## I79_004663 – Cytoplasmic dynein 1 heavy chain 1 in Cricetulus griseus

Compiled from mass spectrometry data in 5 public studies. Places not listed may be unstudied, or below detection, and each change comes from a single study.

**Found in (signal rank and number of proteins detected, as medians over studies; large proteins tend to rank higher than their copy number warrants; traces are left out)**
CHO-K1GS cells [#65 of 4700 (1 study)]
CHO-K1 cells [#90 of 3700 (4 studies, 3 to 540)]

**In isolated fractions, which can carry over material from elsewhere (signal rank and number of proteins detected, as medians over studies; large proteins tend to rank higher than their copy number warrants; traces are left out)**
CHO cells, subcellular fractions pooled [#240 of 4600 (1 study)]